**Qars1 Glutamine--tRNA ligase in Rattus norvegicus [Q66H61]**

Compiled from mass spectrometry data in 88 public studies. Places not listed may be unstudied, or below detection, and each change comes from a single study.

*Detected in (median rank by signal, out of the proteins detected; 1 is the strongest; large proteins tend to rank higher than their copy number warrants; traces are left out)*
* heart primordium: #340 of 7200 (1 study)
* spermatids: #290 of 4200 (1 study)
* spermatocytes: #300 of 4300 (1 study)
* primitive heart tube: #420 of 7100 (1 study)
* prostate: #320 of 3900 (1 study)
* NR8383 macrophages: #190 of 1300 (1 study)
* Sertoli cells: #390 of 4400 (1 study)
* astrocytes: #380 of 3700 (1 study)
* thymus: #390 of 3800 (1 study)
* C6 cells: #260 of 1300 (1 study)
* submandibular gland: #500 of 4700 (1 study)
* RCS cells: #430 of 3400 (1 study)
* NR8383 cells: #480 of 3700 (2 studies, 180 to 770)
* cardiomyocyte-neuron co-culture: #440 of 2500 (1 study)
* cardiomyocytes: #580 of 4000 (3 studies, 400 to 1500)
* INS-1 832/13 cells: #540 of 3200 (1 study)
* oligodendrocyte precursor cells: #560 of 3400 (1 study)
* neurointermediate lobe of pituitary: #860 of 7400 (2 studies, 650 to 1100)
* heart ventricle: #540 of 2100 (1 study)
* PC12 cells: #710 of 3600 (3 studies, 340 to 830)
* biotube graft: #480 of 1600 (1 study)
* R28 cells: #820 of 4200 (1 study)
* cardiac fibroblasts: #660 of 2800 (1 study)
* cultured neuronal cells: #1100 of 6300 (1 study)
* lung: #1100 of 5100 (3 studies, 920 to 1200)
* INS-1 cells: #1100 of 5000 (1 study)
* ovary: #790 of 2400 (1 study)
* bone marrow mesenchymal stromal cells: #1400 of 7300 (1 study)
* heart left ventricle: #980 of 3300 (4 studies, 780 to 1200)
* lateral septum: #1100 of 3800 (1 study)
* cochlea: #780 of 2000 (1 study)
* cortical neurons: #1200 of 4700 (1 study)
* skeletal muscle: #880 of 2600 (2 studies, 830 to 930)
* kidney: #1100 of 4000 (6 studies, 1000 to 1600)
* INS-1E cells: #1400 of 6300 (2 studies, 1300 to 1600)
* trigeminal ganglion: #1300 of 4800 (1 study)
* heart: #1200 of 4200 (9 studies, middle half 980 to 1300)
* testis: #1100 of 3000 (4 studies, 850 to 1500)
* nucleus accumbens: #1600 of 5900 (2 studies, 1000 to 2100)
* spleen: #1100 of 2600 (1 study)
* spinal cord: #1600 of 5500 (4 studies, 1100 to 3700)
* glomerulus: #1700 of 6200 (1 study)
* liver: #1200 of 3400 (11 studies, middle half 1100 to 1300)
* colon: #960 of 1800 (1 study)
* medial prefrontal cortex: #1600 of 4500 (1 study)
* kidney tubules: #1900 of 5900 (1 study)
* atrial cardiomyocytes: #1600 of 4400 (1 study)
* cerebellar white matter: #1800 of 4900 (1 study)
* medial amygdala: #1700 of 4500 (1 study)
* muscle: #960 of 1400 (1 study)
* frontal cortex: #2000 of 5800 (2 studies, 1300 to 2700)
* brain: #1600 of 3300 (6 studies, 720 to 2500)
* cerebellum molecular layer: #2000 of 5100 (1 study)
* hippocampus: #2000 of 4800 (7 studies, 910 to 2500)
* primary hepatocytes: #1500 of 2200 (1 study)
* neocortex: #2100 of 3300 (1 study)

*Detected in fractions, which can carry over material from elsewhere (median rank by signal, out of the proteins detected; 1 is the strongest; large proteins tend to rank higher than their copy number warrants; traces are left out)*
* cultured neuronal cells, culture medium: #130 of 2900 (1 study)
* INS-1E cells, cytoplasm: #680 of 6800 (1 study)
* L6 myoblasts, membranes: #810 of 6200 (1 study)
* PC12 cells, culture medium: #480 of 1900 (1 study)
* liver, microsomes: #830 of 5400 (1 study)
* frontal cortex, synaptosomes: #1400 of 6700 (1 study)
* INS-1E cells, membranes: #2500 of 9300 (1 study)

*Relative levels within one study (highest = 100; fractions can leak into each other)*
* fractions of INS-1E cells: cytoplasm 100, whole 39, membranes 15, nucleus 4

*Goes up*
* angiotumoroids of primary rat breast tumor cells co-cultured with adipose-derived microvascular fragments in low-attachment culture vs spheroids of rat adipose-derived microvascular fragments grown in low-attachment culture; angiotumoroid (tumor cells plus microvascular fragments) vs microvascular fragment spheroid: 1.5× (n=4)

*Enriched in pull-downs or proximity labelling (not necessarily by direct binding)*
* anti-AKAP2 immunoprecipitations from primary rat cardiac fibroblasts; AKAP2 immunoprecipitation vs control IgG: 5.1× (n=3)

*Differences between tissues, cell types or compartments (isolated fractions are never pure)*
* femoral bone tissue of rats; defect callus with scaffold vs contralateral bone, diabetic rats, 21 days: 1.4× lower (n=4)
* Rattus norvegicus INS-1E cells; cytoplasm vs total lysate: 2× higher (n=3)
* Rattus norvegicus INS-1E cells; membrane fraction vs total lysate: 3.2× lower (n=3)
* Rattus norvegicus INS-1E cells; nucleus vs total lysate: 9.4× lower (n=3)